**Os02g0676000 (Os02g0676000 protein) in Oryza sativa**

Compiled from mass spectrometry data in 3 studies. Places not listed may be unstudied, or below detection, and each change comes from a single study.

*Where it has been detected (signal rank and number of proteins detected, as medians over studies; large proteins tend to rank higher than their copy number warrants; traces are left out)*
• seed: #2300 of 6000 (1 study)
• leaf: #4500 of 7800 (3 studies, 2900 to 7000)

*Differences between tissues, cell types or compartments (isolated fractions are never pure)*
• seed vs leaf — Oryza sativa — 2.2x higher (n=3)